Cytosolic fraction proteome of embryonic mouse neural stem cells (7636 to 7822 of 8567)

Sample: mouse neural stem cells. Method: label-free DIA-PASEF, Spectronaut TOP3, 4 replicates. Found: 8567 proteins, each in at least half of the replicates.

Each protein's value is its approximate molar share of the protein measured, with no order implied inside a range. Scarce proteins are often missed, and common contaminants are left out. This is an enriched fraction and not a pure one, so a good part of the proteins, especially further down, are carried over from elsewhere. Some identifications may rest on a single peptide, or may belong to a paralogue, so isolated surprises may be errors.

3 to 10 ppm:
Gene	Protein id	Name
Abtb2	Q7TQI7	Ankyrin repeat and BTB/POZ domain-containing protein 2
Acvr2b	P27040	Activin receptor type-2B
Adgrl3	Q80TS3	Adhesion G protein-coupled receptor L3
Aen	Q9CZI9	Apoptosis-enhancing nuclease
Agpat5	Q9D1E8	1-acyl-sn-glycerol-3-phosphate acyltransferase epsilon
Amotl1	Q9D4H4	Angiomotin-like protein 1
Angptl2	Q9R045	Angiopoietin-related protein 2
Ank1	Q02357	Ankyrin-1
Ankrd9	Q8BH83	Ankyrin repeat domain-containing protein 9
Ano8	Q6PB70	Anoctamin-8
Arap3	Q8R5G7	Arf-GAP with Rho-GAP domain, ANK repeat and PH domain-containing protein 3
Arfgap3	Q9D8S3	ADP-ribosylation factor GTPase-activating protein 3
Atp6v1g2	Q9WTT4	V-type proton ATPase subunit G 2
Atp7a	Q64430	Copper-transporting ATPase 1
Bcl2	P10417	Apoptosis regulator Bcl-2
Bex4	Q9CWT2	Protein BEX4
Bfar	Q8R079	Bifunctional apoptosis regulator
Bltp2	Q5SYL3	Bridge-like lipid transfer protein family member 2
Brd9	Q3UQU0	Bromodomain-containing protein 9
Camta1	A2A891	Calmodulin-binding transcription activator 1
Cbfa2t3	O54972	Protein CBFA2T3
Ccdc85b	Q6PDY0	Coiled-coil domain-containing protein 85B
Ccser2	Q3UHI0	Serine-rich coiled-coil domain-containing protein 2
Cct6b	Q61390	T-complex protein 1 subunit zeta-2
Cdh13	Q9WTR5	Cadherin-13
Cenpt	Q3TJM4	Centromere protein T
Cep89	Q9CZX2	Centrosomal protein of 89 kDa
Cfb	P04186	Complement factor B
Chsy1	Q6ZQ11	Chondroitin sulfate synthase 1
Clec16a	Q80U30	Protein CLEC16A
Coa8	Q9CQW7	Cytochrome c oxidase assembly factor 8
Col1a2	Q01149	Collagen alpha-2(I) chain
Col5a2	Q3U962	Collagen alpha-2(V) chain
Cspp1	B2RX88	Centrosome and spindle pole associated protein 1
Csrnp2	Q8BGQ2	Cysteine/serine-rich nuclear protein 2
Dab2	P98078	Disabled homolog 2
Ddb2	Q99J79	DNA damage-binding protein 2
Degs1	O09005	Sphingolipid delta(4)-desaturase DES1
Desi2	Q9D291	Deubiquitinase DESI2
Dipk1b	Q99ML4	Divergent protein kinase domain 1B
E2f8	Q58FA4	Transcription factor E2F8
Edil3	O35474	EGF-like repeat and discoidin I-like domain-containing protein 3
Eng	Q63961	Endoglin
Epb42	P49222	Protein 4.2
Ero1b	Q8R2E9	ERO1-like protein beta
Faap20	Q3UN58	Fanconi anemia core complex-associated protein 20
Fabp3	P11404	Fatty acid-binding protein, heart
Fastkd1	Q6DI86	FAST kinase domain-containing protein 1, mitochondrial
Fbxo2	Q80UW2	F-box only protein 2
Fbxw7	Q8VBV4	F-box/WD repeat-containing protein 7
Fermt3	Q8K1B8	Fermitin family homolog 3
Fggy	A2AJL3	FGGY carbohydrate kinase domain-containing protein
Foxm1	O08696	Forkhead box protein M1
Fstl5	Q8BFR2	Follistatin-related protein 5
Fuz	Q3UYI6	Protein fuzzy homolog
Gpbp1l1	Q6NZP2	Vasculin-like protein 1
Gramd4	Q8CB44	GRAM domain-containing protein 4
Gtf2ird1	Q9JI57	General transcription factor II-I repeat domain-containing protein 1
Gtpbp3	Q923K4	5-taurinomethyluridine-[tRNA] synthase subunit GTPB3, mitochondrial
Gtpbp6	Q3U6U5	Putative GTP-binding protein 6
Gzf1	Q4VBD9	GDNF-inducible zinc finger protein 1
Hcls1	P49710	Hematopoietic lineage cell-specific protein
Hira	Q61666	Protein HIRA
Ier5	O89113	Immediate early response gene 5 protein
Ints6l	Q8BND4	Integrator complex subunit 6-like
Ippk	Q6P1C1	Inositol-pentakisphosphate 2-kinase
Irf7	P70434	Interferon regulatory factor 7
Jade1	Q6ZPI0	Protein Jade-1
Jakmip1	Q8BVL9	Janus kinase and microtubule-interacting protein 1
Kank4	Q6P9J5	KN motif and ankyrin repeat domain-containing protein 4
Kdm4c	Q8VCD7	Lysine-specific demethylase 4C
Kmt2c	Q8BRH4	Histone-lysine N-methyltransferase 2C
L3hypdh	Q9CXA2	Trans-L-3-hydroxyproline dehydratase
Lcorl	Q3U285	Ligand-dependent nuclear receptor corepressor-like protein
Lemd3	Q9WU40	Inner nuclear membrane protein Man1
Leprot	O89013	Leptin receptor gene-related protein
Lfng	O09010	Beta-1,3-N-acetylglucosaminyltransferase lunatic fringe
Lmtk3	Q5XJV6	Serine/threonine-protein kinase LMTK3
Lrig1	P70193	Leucine-rich repeats and immunoglobulin-like domains protein 1
Lrp5	Q91VN0	Low-density lipoprotein receptor-related protein 5
Map9	Q3TRR0	Microtubule-associated protein 9
Mapk6	Q61532	Mitogen-activated protein kinase 6
Mdm1	Q9D067	Nuclear protein MDM1
Mfap4	Q9D1H9	Microfibril-associated glycoprotein 4
Mfsd1	Q9DC37	Lysosomal dipeptide transporter MFSD1
Micu1	Q8VCX5	Calcium uptake protein 1, mitochondrial
Mindy4	Q3UQI9	Probable ubiquitin carboxyl-terminal hydrolase MINDY-4
Mpc1	P63030	Mitochondrial pyruvate carrier 1
Mtnd4l	P03903	NADH-ubiquinone oxidoreductase chain 4L
Mysm1	Q69Z66	Deubiquitinase MYSM1
Net1	Q9Z206	Neuroepithelial cell-transforming gene 1 protein
Neurod2	Q62414	Neurogenic differentiation factor 2
Nhej1	Q3KNJ2	Non-homologous end-joining factor 1
Nlgn2	Q69ZK9	Neuroligin-2
Nol8	Q3UHX0	Nucleolar protein 8
Nrn1	Q8CFV4	Neuritin
Nxt2	Q3UNA4	NTF2-related export protein 2
P3h3	Q8CG70	Prolyl 3-hydroxylase 3
Pacrgl	Q9D3X5	PACRG-like protein
Pbrm1	Q8BSQ9	Protein polybromo-1
Pclo	Q9QYX7	Protein piccolo
Pfn3	Q9DAD6	Profilin-3
Phc3	Q8CHP6	Polyhomeotic-like protein 3
Pigk	Q9CXY9	GPI-anchor transamidase
Pign	Q9R1S3	GPI ethanolamine phosphate transferase 1
Pitpnm1	O35954	Membrane-associated phosphatidylinositol transfer protein 1
Pitpnm2	Q6ZPQ6	Membrane-associated phosphatidylinositol transfer protein 2
Pknox1	O70477	Homeobox protein PKNOX1
Pkp4	Q68FH0	Plakophilin-4
Plcxd3	Q8BLJ3	PI-PLC X domain-containing protein 3
Plek	Q9JHK5	Pleckstrin
Plekha1	Q8BUL6	Pleckstrin homology domain-containing family A member 1
Plin2	P43883	Perilipin-2
Polh	Q9JJN0	DNA polymerase eta
Pom121	Q8K3Z9	Nuclear envelope pore membrane protein POM 121
Prdm11	A2AGX3	PR domain-containing protein 11
Prkce	P16054	Protein kinase C epsilon type
Prr12	E9PYL2	Proline-rich protein 12
Prrx2	Q06348	Paired mesoderm homeobox protein 2
Psd3	Q2PFD7	PH and SEC7 domain-containing protein 3
Ptp4a1	Q63739	Protein tyrosine phosphatase type IVA 1
Q149G0	Q149G0	UPF0561 protein C2orf68 homolog
Rab11fip1	Q9D620	Rab11 family-interacting protein 1
Rad51d	O55230	DNA repair protein RAD51 homolog 4
Raet1d	Q9JI58	Retinoic acid early-inducible protein 1-delta
Rbak	Q8BQC8	RB-associated KRAB zinc finger protein
Rbfox3	Q8BIF2	RNA binding protein fox-1 homolog 3
Rev3l	Q61493	DNA polymerase zeta catalytic subunit
Rims1	Q99NE5	Regulating synaptic membrane exocytosis protein 1
Rin2	Q9D684	Ras and Rab interactor 2
Rnf111	Q99ML9	E3 ubiquitin-protein ligase Arkadia
Rtel1	Q0VGM9	Regulator of telomere elongation helicase 1
Rtl6	Q505G4	Retrotransposon Gag-like protein 6
Rusf1	Q91W34	RUS family member 1
S100a16	Q9D708	Protein S100-A16
Saysd1	Q8K190	SAYSvFN domain-containing protein 1
Scmh1	Q8K214	Polycomb protein SCMH1
Scyl3	Q9DBQ7	Protein-associating with the carboxyl-terminal domain of ezrin
Sdcbp	O08992	Syntenin-1
Shd	O88834	SH2 domain-containing adapter protein D
Slc17a6	Q8BLE7	Vesicular glutamate transporter 2
Slc35e1	Q8CD26	Solute carrier family 35 member E1
Slc39a7	Q31125	Zinc transporter SLC39A7
Slc4a8	Q8JZR6	Electroneutral sodium bicarbonate exchanger 1
Slc6a6	O35316	Sodium- and chloride-dependent taurine transporter
Slc8a2	Q8K596	Sodium/calcium exchanger 2
Smpd3	Q9JJY3	Sphingomyelin phosphodiesterase 3
Snapc4	Q8BP86	snRNA-activating protein complex subunit 4
Soat1	Q61263	Sterol O-acyltransferase 1
Sos2	Q02384	Son of sevenless homolog 2
Sp4	Q62445	Transcription factor Sp4
Srfbp1	Q9CZ91	Serum response factor-binding protein 1
Srr	Q9QZX7	Serine racemase
Stim2	P83093	Stromal interaction molecule 2
Stk11ip	Q3TAA7	Serine/threonine-protein kinase 11-interacting protein
Stk36	Q69ZM6	Serine/threonine-protein kinase 36
Stxbp5	Q8K400	Syntaxin-binding protein 5
Syde1	Q9DBZ9	Rho GTPase-activating protein SYDE1
Syn1	O88935	Synapsin-1
Syngap1	F6SEU4	Ras/Rap GTPase-activating protein SynGAP
Tbc1d20	Q9D9I4	TBC1 domain family member 20
Tent4a	Q6PB75	Terminal nucleotidyltransferase 4A
Tfb2m	Q3TL26	Dimethyladenosine transferase 2, mitochondrial
Tfpt	Q3U1J1	TCF3 fusion partner homolog
Tgfb2	P27090	Transforming growth factor beta-2 proprotein
Tlr13	Q6R5N8	Toll-like receptor 13
Tmem183	Q9JJB9	Transmembrane protein 183
Tmem231	Q3U284	Transmembrane protein 231
Tmem87b	Q8BKU8	Transmembrane protein 87B
Tnk2	O54967	Activated CDC42 kinase 1
Tspan15	F7BWT7	Tetraspanin-15
Txlnb	Q8VBT1	Beta-taxilin
Ubash3b	Q8BGG7	Ubiquitin-associated and SH3 domain-containing protein B
Unkl	Q5FWH2	Putative E3 ubiquitin-protein ligase UNKL
Usp33	Q8R5K2	Ubiquitin carboxyl-terminal hydrolase 33
Wipi1	Q8R3E3	WD repeat domain phosphoinositide-interacting protein 1
Xpc	P51612	DNA repair protein complementing XP-C cells homolog
Zbed4	Q80WQ9	Zinc finger BED domain-containing protein 4
Zbtb14	Q08376	Zinc finger and BTB domain-containing protein 14
Zfp809	G3X9G7	Zinc finger protein 809
Zfpm2	Q8CCH7	Zinc finger protein ZFPM2
Znf271	P15620	Zinc finger protein 271
Znf569	Q80W31	Zinc finger protein 569
Znf667	Q2TL60	Zinc finger protein 667
Znf728	Q6P5C7	Zinc finger protein 728
Znf76	Q8BMU0	Zinc finger protein 76
Znf821	Q6PD05	Zinc finger protein 821